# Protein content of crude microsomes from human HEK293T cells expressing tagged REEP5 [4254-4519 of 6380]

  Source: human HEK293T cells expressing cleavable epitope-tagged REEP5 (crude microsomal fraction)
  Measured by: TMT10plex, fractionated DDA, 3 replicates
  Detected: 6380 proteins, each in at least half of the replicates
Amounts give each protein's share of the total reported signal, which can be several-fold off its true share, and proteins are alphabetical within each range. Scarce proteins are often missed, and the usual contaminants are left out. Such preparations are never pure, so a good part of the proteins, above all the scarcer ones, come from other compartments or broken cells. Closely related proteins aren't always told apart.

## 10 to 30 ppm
  AASS (Alpha-aminoadipic semialdehyde synthase, mitochondrial) [Q9UDR5] [known location: mitochondrion]
  ABCC1 (Multidrug resistance-associated protein 1) [P33527] [known location: cell membrane and basolateral cell membrane]
  ABLIM1 (Actin-binding LIM protein 1) [O14639] [known location: cytoplasm and cytoskeleton]
  ACSF3 (Malonate--CoA ligase ACSF3, mitochondrial) [Q4G176] [known location: mitochondrion]
  ACVR1B (Activin receptor type-1B) [P36896] [known location: cell membrane]
  ADA (Adenosine deaminase) [P00813] [known location: cell membrane and cell junction]
  ADAT2 (tRNA-specific adenosine deaminase 2) [Q7Z6V5]
  ADCY6 (Adenylate cyclase type 6) [O43306] [known location: cell membrane and cell projection]
  ADRM1 (Proteasomal ubiquitin receptor ADRM1) [Q16186] [known location: cytoplasm and nucleus]
  AGPAT5 (1-acyl-sn-glycerol-3-phosphate acyltransferase epsilon) [Q9NUQ2] [known location: endoplasmic reticulum and nucleus]
  AK3 (GTP:AMP phosphotransferase AK3, mitochondrial) [Q9UIJ7] [known location: mitochondrion]
  AKT2 (RAC-beta serine/threonine-protein kinase) [P31751] [known location: cytoplasm and nucleus]
  ANKMY2 (Ankyrin repeat and MYND domain-containing protein 2) [Q8IV38] [known location: cell projection and cilium]
  ARHGEF10 (Rho guanine nucleotide exchange factor 10) [O15013]
  ARID4B (AT-rich interactive domain-containing protein 4B) [Q4LE39] [known location: nucleus and cytoplasm]
  ASL (Argininosuccinate lyase) [P04424]
  ATF7IP (Activating transcription factor 7-interacting protein 1) [Q6VMQ6] [known location: nucleus]
  ATM (Serine-protein kinase ATM) [Q13315] [known location: nucleus and cytoplasmic vesicle]
  ATP11A (Phospholipid-transporting ATPase IH) [P98196] [known location: cell membrane and early endosome]
  ATP11B (Phospholipid-transporting ATPase IF) [Q9Y2G3] [known location: recycling endosome membrane and early endosome]
  ATP5F1D (ATP synthase F(1) complex subunit delta, mitochondrial) [P30049] [known location: mitochondrion]
  B4GALT5 (Beta-1,4-galactosyltransferase 5) [O43286] [known location: Golgi]
  BARD1 (BRCA1-associated RING domain protein 1) [Q99728] [known location: nucleus]
  BCL10 (B-cell lymphoma/leukemia 10) [O95999] [known location: cytoplasm and perinuclear region]
  BCORL1 (BCL-6 corepressor-like protein 1) [Q5H9F3] [known location: nucleus]
  BET1L (BET1-like protein) [Q9NYM9] [known location: Golgi]
  BICRA (BRD4-interacting chromatin-remodeling complex-associated protein) [Q9NZM4] [known location: nucleus]
  BIRC2 (Baculoviral IAP repeat-containing protein 2) [Q13490] [known location: cytoplasm and nucleus]
  BLVRB (Flavin reductase (NADPH)) [P30043] [known location: cytoplasm]
  BNIP2 (BCL2/adenovirus E1B 19 kDa protein-interacting protein 2) [Q12982] [known location: cytoplasm and perinuclear region]
  BRAT1 (Integrator complex assembly factor BRAT1) [Q6PJG6] [known location: nucleus and cytoplasm]
  BRPF3 (Bromodomain and PHD finger-containing protein 3) [Q9ULD4] [known location: nucleus]
  BUB1 (Mitotic checkpoint serine/threonine-protein kinase BUB1) [O43683] [known location: nucleus and chromosome]
  C1orf21 (Uncharacterized protein C1orf21) [Q9H246]
  C5orf22 (UPF0489 protein C5orf22) [Q49AR2]
  CABLES1 (CDK5 and ABL1 enzyme substrate 1) [Q8TDN4] [known location: nucleus and cytoplasm]
  CD276 (CD276 antigen) [Q5ZPR3] [known location: membrane]
  CDC42EP1 (Cdc42 effector protein 1) [Q00587] [known location: endomembrane system and cytoplasm]
  CDCA2 (Cell division cycle-associated protein 2) [Q69YH5] [known location: nucleus]
  CDH2 (Cadherin-2) [P19022] [known location: cell membrane and sarcolemma]
  CDK7 (Cyclin-dependent kinase 7) [P50613] [known location: nucleus and cytoplasm]
  CDKN2A (Cyclin-dependent kinase inhibitor 2A) [P42771] [known location: cytoplasm and nucleus]
  CDKN2AIPNL (CDKN2AIP N-terminal-like protein) [Q96HQ2]
  CDKN2C (Cyclin-dependent kinase 4 inhibitor C) [P42773]
  CDV3 (Protein CDV3 homolog) [Q9UKY7] [known location: cytoplasm]
  CEP57 (Centrosomal protein of 57 kDa) [Q86XR8] [known location: nucleus and cytoplasm]
  CEP85 (Centrosomal protein of 85 kDa) [Q6P2H3] [known location: cytoplasm and cytoskeleton]
  CES2 (Cocaine esterase) [O00748] [known location: endoplasmic reticulum]
  CHM (Rab proteins geranylgeranyltransferase component A 1) [P24386] [known location: cytoplasm and cytosol]
  CHPF (Chondroitin sulfate synthase 2) [Q8IZ52] [known location: Golgi and cytoplasm]
  CHST14 (Carbohydrate sulfotransferase 14) [Q8NCH0] [known location: Golgi]
  CHST3 (Carbohydrate sulfotransferase 3) [Q7LGC8] [known location: Golgi]
  CHTOP (Chromatin target of PRMT1 protein) [Q9Y3Y2] [known location: nucleus and nucleolus]
  CIBAR1 (CBY1-interacting BAR domain-containing protein 1) [A1XBS5] [known location: cytoplasm and cytoskeleton]
  CPNE2 (Copine-2) [Q96FN4] [known location: cytoplasm and nucleus]
  CRTC2 (CREB-regulated transcription coactivator 2) [Q53ET0] [known location: cytoplasm and nucleus]
  CTDP1 (RNA polymerase II subunit A C-terminal domain phosphatase) [Q9Y5B0] [known location: nucleus and cytoplasm]
  CTU1 (Cytoplasmic tRNA 2-thiolation protein 1) [Q7Z7A3] [known location: cytoplasm]
  DCAF13 (DDB1- and CUL4-associated factor 13) [Q9NV06] [known location: nucleus and nucleolus]
  DCTN6 (Dynactin subunit 6) [O00399] [known location: cytoplasm and cytoskeleton]
  DIXDC1 (Dixin) [Q155Q3] [known location: cell junction and focal adhesion]
  DNAAF2 (Protein kintoun) [Q9NVR5] [known location: cytoplasm and dynein axonemal particle]
  DNAJB2 (DnaJ homolog subfamily B member 2) [P25686] [known location: cytoplasm and nucleus]
  DNAJC18 (DnaJ homolog subfamily C member 18) [Q9H819] [known location: endoplasmic reticulum]
  DNPH1 (5-hydroxymethyl-dUMP N-hydrolase) [O43598] [known location: cytoplasm and nucleus]
  DRAP1 (Dr1-associated corepressor) [Q14919] [known location: nucleus]
  ECHS1 (Enoyl-CoA hydratase, mitochondrial) [P30084] [known location: mitochondrion]
  ECT2 (Protein ECT2) [Q9H8V3] [known location: nucleus and cytoplasm]
  EFCAB14 (EF-hand calcium-binding domain-containing protein 14) [O75071]
  EGLN1 (Egl nine homolog 1) [Q9GZT9] [known location: cytoplasm and nucleus]
  ELOA (Elongin-A) [Q14241] [known location: nucleus]
  ELP3 (Elongator complex protein 3) [Q9H9T3] [known location: cytoplasm and nucleus]
  EPHA3 (Ephrin type-A receptor 3) [P29320] [known location: cell membrane and secreted]
  ERCC1 (DNA excision repair protein ERCC-1) [P07992] [known location: nucleus and cytoplasm]
  EVI5 (Ecotropic viral integration site 5 protein homolog) [O60447] [known location: nucleus and cytoplasm]
  FAM234B (Protein FAM234B) [A2RU67] [known location: membrane and Golgi]
  FAM91A1 (Protein FAM91A1) [Q658Y4] [known location: Golgi and cytoplasmic vesicle]
  FAR2 (Fatty acyl-CoA reductase 2) [Q96K12] [known location: peroxisome]
  FEM1B (Protein fem-1 homolog B) [Q9UK73] [known location: cytoplasm and nucleus]
  FLRT3 (Leucine-rich repeat transmembrane protein FLRT3) [Q9NZU0] [known location: cell membrane and presynaptic cell membrane]
  GAA (Lysosomal alpha-glucosidase) [P10253] [known location: lysosome]
  GALNT12 (Polypeptide N-acetylgalactosaminyltransferase 12) [Q8IXK2] [known location: Golgi]
  GCLC (Glutamate--cysteine ligase catalytic subunit) [P48506]
  GINS3 (DNA replication complex GINS protein PSF3) [Q9BRX5] [known location: nucleus and chromosome]
  GRK3 (G protein-coupled receptor kinase 3) [P35626] [known location: postsynapse and presynapse]
  GUF1 (Translation factor GUF1, mitochondrial) [Q8N442] [known location: mitochondrion]
  HDDC3 (Guanosine-3',5'-bis(diphosphate) 3'-pyrophosphohydrolase MESH1) [Q8N4P3]
  HEATR6 (HEAT repeat-containing protein 6) [Q6AI08]
  HERPUD1 (Homocysteine-responsive endoplasmic reticulum-resident ubiquitin-like domain member 1 protein) [Q15011] [known location: endoplasmic reticulum]
  IDH3A (Isocitrate dehydrogenase [NAD] subunit alpha, mitochondrial) [P50213] [known location: mitochondrion]
  IFRD2 (Interferon-related developmental regulator 2) [Q12894]
  IFT70A (Intraflagellar transport protein 70A) [Q86WT1] [known location: cell projection and cilium]
  IFT80 (Intraflagellar transport protein 80 homolog) [Q9P2H3] [known location: cytoplasm and cytoskeleton]
  IGSF3 (Immunoglobulin superfamily member 3) [O75054] [known location: membrane]
  IMP3 (U3 small nucleolar ribonucleoprotein protein IMP3) [Q9NV31] [known location: nucleus and nucleolus]
  INPP5K (Inositol polyphosphate 5-phosphatase K) [Q9BT40] [known location: endoplasmic reticulum and cytoplasm]
  ITPRIP (Inositol 1,4,5-trisphosphate receptor-interacting protein) [Q8IWB1] [known location: cell membrane and nucleus]
  JAK1 (Tyrosine-protein kinase JAK1) [P23458] [known location: endomembrane system]
  KAT7 (Histone acetyltransferase KAT7) [O95251] [known location: nucleus and chromosome]
  KATNB1 (Katanin p80 WD40 repeat-containing subunit B1) [Q9BVA0] [known location: cytoplasm and cytoskeleton]
  KCTD1 (BTB/POZ domain-containing protein KCTD1) [Q719H9] [known location: nucleus]
  KDM5A (Lysine-specific demethylase 5A) [P29375] [known location: nucleus and nucleolus]
  KIAA0753 (Protein moonraker) [Q2KHM9] [known location: cytoplasm and cytoskeleton]
  KIF17 (Kinesin-like protein KIF17) [Q9P2E2] [known location: cytoplasm and cytoskeleton]
  KIF3C (Kinesin-like protein KIF3C) [O14782] [known location: cytoplasm and cytoskeleton]
  KMT2C (Histone-lysine N-methyltransferase 2C) [Q8NEZ4] [known location: nucleus]
  LAMA1 (Laminin subunit alpha-1) [P25391] [known location: secreted and extracellular space]
  LASP1 (LIM and SH3 domain protein 1) [Q14847] [known location: cytoplasm and cell cortex]
  LIFR (Leukemia inhibitory factor receptor) [P42702] [known location: cell membrane and secreted]
  LRP2 (Low-density lipoprotein receptor-related protein 2) [P98164] [known location: apical cell membrane and endosome lumen]
  LRP4 (Low-density lipoprotein receptor-related protein 4) [O75096] [known location: cell membrane]
  LSM14A (Protein LSM14 homolog A) [Q8ND56] [known location: cytoplasm and p-body]
  LZIC (Protein LZIC) [Q8WZA0]
  LZTS2 (Leucine zipper putative tumor suppressor 2) [Q9BRK4] [known location: cytoplasm and cytoskeleton]
  MANEAL (Glycoprotein endo-alpha-1,2-mannosidase-like protein) [Q5VSG8] [known location: Golgi]
  MAP2K3 (Dual specificity mitogen-activated protein kinase kinase 3) [P46734]
  MAP4K5 (Mitogen-activated protein kinase kinase kinase kinase 5) [Q9Y4K4] [known location: cytoplasm]
  MAPKAPK2 (MAP kinase-activated protein kinase 2) [P49137] [known location: cytoplasm and nucleus]
  MCTS2 (Malignant T-cell-amplified sequence 2) [A0A3B3IRV3] [known location: cytoplasm]
  MED1 (Mediator of RNA polymerase II transcription subunit 1) [Q15648] [known location: nucleus]
  MET (Hepatocyte growth factor receptor) [P08581] [known location: membrane and secreted]
  MFSD8 (Major facilitator superfamily domain-containing protein 8) [Q8NHS3] [known location: endosome membrane and lysosome]
  MGAT1 (Alpha-1,3-mannosyl-glycoprotein 2-beta-N-acetylglucosaminyltransferase) [P26572] [known location: Golgi and cytoplasm]
  MICAL2 ([F-actin]-monooxygenase MICAL2) [O94851] [known location: nucleus and cytoplasm]
  MIEF1 (Mitochondrial dynamics protein MIEF1) [Q9NQG6] [known location: mitochondrion]
  MMS22L (Protein MMS22-like) [Q6ZRQ5] [known location: nucleus and chromosome]
  MRPS7 (Small ribosomal subunit protein uS7m) [Q9Y2R9] [known location: mitochondrion]
  MTIF2 (Translation initiation factor IF-2, mitochondrial) [P46199] [known location: mitochondrion]
  MYO9A (Unconventional myosin-IXa) [B2RTY4] [known location: membrane and cytoplasm]
  MYSM1 (Deubiquitinase MYSM1) [Q5VVJ2] [known location: nucleus and cytoplasm]
  NAAA (N-acylethanolamine-hydrolyzing acid amidase) [Q02083] [known location: lysosome and membrane]
  NBEA (Neurobeachin) [Q8NFP9] [known location: cytoplasm and membrane]
  NCOA2 (Nuclear receptor coactivator 2) [Q15596] [known location: nucleus]
  NDST1 (Bifunctional heparan sulfate N-deacetylase/N-sulfotransferase 1) [P52848] [known location: Golgi]
  NEK1 (Serine/threonine-protein kinase Nek1) [Q96PY6] [known location: nucleus and cytoplasm]
  NFKB2 (Nuclear factor NF-kappa-B p100 subunit) [Q00653] [known location: nucleus and cytoplasm]
  NIPSNAP1 (Protein NipSnap homolog 1) [Q9BPW8] [known location: mitochondrion]
  NKAPD1 (Uncharacterized protein NKAPD1) [Q6ZUT1]
  NOP53 (Ribosome biogenesis protein NOP53) [Q9NZM5] [known location: nucleus and nucleolus]
  NUDCD3 (NudC domain-containing protein 3) [Q8IVD9]
  OCRL (Inositol polyphosphate 5-phosphatase OCRL) [Q01968] [known location: cytoplasmic vesicle and phagosome membrane]
  PALM2AKAP2 (PALM2-AKAP2 fusion protein) [Q9Y2D5] [known location: apical cell membrane]
  PAPOLG (Poly(A) polymerase gamma) [Q9BWT3] [known location: nucleus]
  PAXBP1 (PAX3- and PAX7-binding protein 1) [Q9Y5B6] [known location: nucleus]
  PAXIP1 (PAX-interacting protein 1) [Q6ZW49] [known location: nucleus and chromosome]
  PDCD6 (Programmed cell death protein 6) [O75340] [known location: endoplasmic reticulum and cytoplasmic vesicle]
  PDF (Peptide deformylase, mitochondrial) [Q9HBH1] [known location: mitochondrion]
  PDK3 ([Pyruvate dehydrogenase (acetyl-transferring)] kinase isozyme 3, mitochondrial) [Q15120] [known location: mitochondrion]
  PHF8 (Histone lysine demethylase PHF8) [Q9UPP1] [known location: nucleus and nucleolus]
  PHKG2 (Phosphorylase b kinase gamma catalytic chain, liver/testis isoform) [P15735]
  PHLDB2 (Pleckstrin homology-like domain family B member 2) [Q86SQ0] [known location: cytoplasm and cell cortex]
  PIKFYVE (1-phosphatidylinositol 3-phosphate 5-kinase) [Q9Y2I7] [known location: endosome membrane and early endosome membrane]
  PINX1 (PIN2/TERF1-interacting telomerase inhibitor 1) [Q96BK5] [known location: nucleus and nucleolus]
  PITHD1 (PITH domain-containing protein 1) [Q9GZP4] [known location: cytoplasm]
  PLCB1 (1-phosphatidylinositol 4,5-bisphosphate phosphodiesterase beta-1) [Q9NQ66] [known location: nucleus and cytoplasm]
  PNPO (Pyridoxine-5'-phosphate oxidase) [Q9NVS9]
  POLA2 (DNA polymerase alpha subunit B) [Q14181] [known location: nucleus]
  POMGNT2 (Protein O-linked-mannose beta-1,4-N-acetylglucosaminyltransferase 2) [Q8NAT1] [known location: endoplasmic reticulum]
  PPM1B (Protein phosphatase 1B) [O75688] [known location: cytoplasm and cytosol]
  PRDM2 (PR domain zinc finger protein 2) [Q13029] [known location: nucleus]
  PRKAR1B (cAMP-dependent protein kinase type I-beta regulatory subunit) [P31321] [known location: cell membrane]
  PRMT6 (Protein arginine N-methyltransferase 6) [Q96LA8] [known location: nucleus]
  PSMF1 (Proteasome inhibitor PI31 subunit) [Q92530] [known location: cytoplasm and endoplasmic reticulum]
  PSMG1 (Proteasome assembly chaperone 1) [O95456] [known location: cytoplasm and endoplasmic reticulum]
  PTMS (Parathymosin) [P20962]
  QRICH1 (Transcriptional regulator QRICH1) [Q2TAL8] [known location: nucleus and cytoplasm]
  RAB24 (Ras-related protein Rab-24) [Q969Q5] [known location: cytoplasm and cytosol]
  RALGAPB (Ral GTPase-activating protein subunit beta) [Q86X10]
  RAPGEF6 (Rap guanine nucleotide exchange factor 6) [Q8TEU7] [known location: cytoplasm and cell membrane]
  RBM7 (RNA-binding protein 7) [Q9Y580] [known location: nucleus and nucleoplasm]
  RC3H1 (Roquin-1) [Q5TC82] [known location: cytoplasm and p-body]
  RELCH (RAB11-binding protein RELCH) [Q9P260] [known location: recycling endosome and Golgi]
  RETREG3 (Reticulophagy regulator 3) [Q86VR2] [known location: endoplasmic reticulum]
  RFTN1 (Raftlin) [Q14699] [known location: cell membrane and cytoplasm]
  RHOT2 (Mitochondrial Rho GTPase 2) [Q8IXI1] [known location: mitochondrion]
  RNF130 (E3 ubiquitin-protein ligase RNF130) [Q86XS8] [known location: membrane and cytoplasm]
  RNF14 (E3 ubiquitin-protein ligase RNF14) [Q9UBS8] [known location: cytoplasm and nucleus]
  RPA2 (Replication protein A 32 kDa subunit) [P15927] [known location: nucleus and pml body]
  RPAP1 (RNA polymerase II-associated protein 1) [Q9BWH6] [known location: nucleus]
  RPGR (X-linked retinitis pigmentosa GTPase regulator) [Q92834] [known location: cytoplasm and cytoskeleton]
  RPP38 (Ribonuclease P protein subunit p38) [P78345] [known location: nucleus and nucleolus]
  RPS19BP1 (Active regulator of SIRT1) [Q86WX3] [known location: nucleus and nucleolus]
  RRN3 (RNA polymerase I-specific transcription initiation factor RRN3) [Q9NYV6] [known location: nucleus and nucleolus]
  RRP7A (Ribosomal RNA-processing protein 7 homolog A) [Q9Y3A4] [known location: nucleus and nucleolus]
  RWDD1 (RWD domain-containing protein 1) [Q9H446]
  RWDD4 (RWD domain-containing protein 4) [Q6NW29]
  RXRB (Retinoic acid receptor RXR-beta) [P28702] [known location: nucleus and cytoplasm]
  RXYLT1 (Ribitol-5-phosphate xylosyltransferase 1) [Q9Y2B1] [known location: Golgi]
  SAP30BP (SAP30-binding protein) [Q9UHR5] [known location: nucleus]
  SARS2 (Serine--tRNA ligase, mitochondrial) [Q9NP81] [known location: mitochondrion]
  SAYSD1 (SAYSvFN domain-containing protein 1) [Q9NPB0] [known location: endoplasmic reticulum and cytoplasmic vesicle membrane]
  SBF1 (Myotubularin-related protein 5) [O95248] [known location: cytoplasm and perinuclear region]
  SCD5 (Stearoyl-CoA desaturase 5) [Q86SK9] [known location: endoplasmic reticulum]
  SDE2 (Splicing regulator SDE2) [Q6IQ49] [known location: nucleus and cytoplasm]
  SDF2 (Stromal cell-derived factor 2) [Q99470] [known location: secreted]
  SEMA6A (Semaphorin-6A) [Q9H2E6] [known location: cell membrane]
  SEMA7A (Semaphorin-7A) [O75326] [known location: cell membrane]
  SETX (Probable helicase senataxin) [Q7Z333] [known location: nucleus and nucleoplasm]
  SLC20A1 (Sodium-dependent phosphate transporter 1) [Q8WUM9] [known location: cell membrane]
  SLC41A3 (Solute carrier family 41 member 3) [Q96GZ6] [known location: mitochondrion]
  SLC7A6OS (Probable RNA polymerase II nuclear localization protein SLC7A6OS) [Q96CW6] [known location: cytoplasm and nucleus]
  SLIT2 (Slit homolog 2 protein) [O94813] [known location: secreted]
  SMAD1 (Mothers against decapentaplegic homolog 1) [Q15797] [known location: cytoplasm and nucleus]
  SMCR8 (Guanine nucleotide exchange protein SMCR8) [Q8TEV9] [known location: cytoplasm and nucleus]
  SMG6 (Telomerase-binding protein EST1A) [Q86US8] [known location: nucleus and nucleolus]
  SNRPF (Small nuclear ribonucleoprotein F) [P62306] [known location: cytoplasm and cytosol]
  SOS1 (Son of sevenless homolog 1) [Q07889]
  SP1 (Transcription factor Sp1) [P08047] [known location: nucleus and cytoplasm]
  SPNS1 (Protein spinster homolog 1) [Q9H2V7] [known location: lysosome and mitochondrion]
  SPOP (Speckle-type POZ protein) [O43791] [known location: nucleus and cytoplasm]
  SPRYD4 (SPRY domain-containing protein 4) [Q8WW59]
  SREBF2 (Sterol regulatory element-binding protein 2) [Q12772] [known location: endoplasmic reticulum and Golgi]
  ST7 (Suppressor of tumorigenicity 7 protein) [Q9NRC1] [known location: membrane]
  ST7L (Suppressor of tumorigenicity 7 protein-like) [Q8TDW4] [known location: membrane]
  STMN3 (Stathmin-3) [Q9NZ72] [known location: Golgi and cell projection]
  STX6 (Syntaxin-6) [O43752] [known location: Golgi and recycling endosome membrane]
  SURF4 (Surfeit locus protein 4) [O15260] [known location: endoplasmic reticulum and Golgi]
  TADA1 (Transcriptional adapter 1) [Q96BN2] [known location: nucleus]
  TAF8 (Transcription initiation factor TFIID subunit 8) [Q7Z7C8] [known location: nucleus and cytoplasm]
  TAF9 (Transcription initiation factor TFIID subunit 9) [Q16594] [known location: nucleus]
  TAF9B (Transcription initiation factor TFIID subunit 9B) [Q9HBM6] [known location: nucleus]
  TBC1D13 (TBC1 domain family member 13) [Q9NVG8] [known location: membrane and cytoplasm]
  TBC1D2B (TBC1 domain family member 2B) [Q9UPU7] [known location: early endosome]
  TBC1D9B (TBC1 domain family member 9B) [Q66K14] [known location: membrane]
  TBCC (Tubulin-specific chaperone C) [Q15814] [known location: cytoplasm]
  TBP (TATA-box-binding protein) [P20226] [known location: nucleus]
  TDP1 (Tyrosyl-DNA phosphodiesterase 1) [Q9NUW8] [known location: nucleus and cytoplasm]
  TDRKH (Tudor and KH domain-containing protein) [Q9Y2W6] [known location: cytoplasm and mitochondrion]
  TEDC1 (Tubulin epsilon and delta complex protein 1) [Q86SX3] [known location: cell projection and cilium]
  TET1 (Methylcytosine dioxygenase TET1) [Q8NFU7] [known location: nucleus and chromosome]
  TFCP2 (Alpha-globin transcription factor CP2) [Q12800] [known location: nucleus]
  TGOLN2 (Trans-Golgi network integral membrane protein 2) [O43493] [known location: cell membrane and Golgi]
  TMEM106B (Transmembrane protein 106B) [Q9NUM4] [known location: late endosome membrane and lysosome]
  TMEM70 (Transmembrane protein 70, mitochondrial) [Q9BUB7] [known location: mitochondrion]
  TMTC2 (Protein O-mannosyl-transferase TMTC2) [Q8N394] [known location: membrane and endoplasmic reticulum]
  TNFRSF10D (Tumor necrosis factor receptor superfamily member 10D) [Q9UBN6] [known location: membrane]
  TPBG (Trophoblast glycoprotein) [Q13641] [known location: cell membrane]
  TPGS1 (Tubulin polyglutamylase complex subunit 1) [Q6ZTW0] [known location: cytoplasm and cytoskeleton]
  TRAF7 (E3 ubiquitin-protein ligase TRAF7) [Q6Q0C0] [known location: cytoplasmic vesicle and cytoplasm]
  TRIM2 (Tripartite motif-containing protein 2) [Q9C040] [known location: cytoplasm]
  TSSC4 (U5 small nuclear ribonucleoprotein TSSC4) [Q9Y5U2] [known location: nucleus and cytoplasm]
  TTC14 (Tetratricopeptide repeat protein 14) [Q96N46]
  UBL4A (Ubiquitin-like protein 4A) [P11441] [known location: cytoplasm and cytosol]
  UCK2 (Uridine-cytidine kinase 2) [Q9BZX2]
  VPS18 (Vacuolar protein sorting-associated protein 18 homolog) [Q9P253] [known location: late endosome membrane and lysosome]
  WARS2 (Tryptophan--tRNA ligase, mitochondrial) [Q9UGM6] [known location: mitochondrion]
  WBP4 (WW domain-binding protein 4) [O75554] [known location: nucleus]
  WDR35 (WD repeat-containing protein 35) [Q9P2L0] [known location: cytoplasm and cytoskeleton]
  WDR55 (WD repeat-containing protein 55) [Q9H6Y2] [known location: nucleus and nucleolus]
  WRAP53 (Telomerase Cajal body protein 1) [Q9BUR4] [known location: nucleus and cajal body]
  XXYLT1 (Xyloside xylosyltransferase 1) [Q8NBI6] [known location: endoplasmic reticulum]
  XYLB (Xylulose kinase) [O75191]
  YIPF3 (Protein YIPF3) [Q9GZM5] [known location: cell membrane and cytoplasm]
  ZCCHC2 (Zinc finger CCHC domain-containing protein 2) [Q9C0B9]
  ZCRB1 (Zinc finger CCHC-type and RNA-binding motif-containing protein 1) [Q8TBF4] [known location: nucleus and nucleoplasm]
  ZDBF2 (DBF4-type zinc finger-containing protein 2) [Q9HCK1]
  ZFAND6 (AN1-type zinc finger protein 6) [Q6FIF0] [known location: cytoplasm]
  ZHX2 (Zinc fingers and homeoboxes protein 2) [Q9Y6X8] [known location: nucleus]
  ZNF142 (Zinc finger protein 142) [P52746] [known location: nucleus]
  ZNF239 (Zinc finger protein 239) [Q16600] [known location: nucleus]
  ZNF468 (Zinc finger protein 468) [Q5VIY5] [known location: nucleus]
  ZNF48 (Zinc finger protein 48) [Q96MX3] [known location: nucleus]
  ZNF646 (Zinc finger protein 646) [O15015] [known location: nucleus]
  ZNF845 (Zinc finger protein 845) [Q96IR2] [known location: nucleus]
  ZNF92 (Zinc finger protein 92) [Q03936] [known location: nucleus]
  ZWILCH (Protein zwilch homolog) [Q9H900] [known location: chromosome and centromere]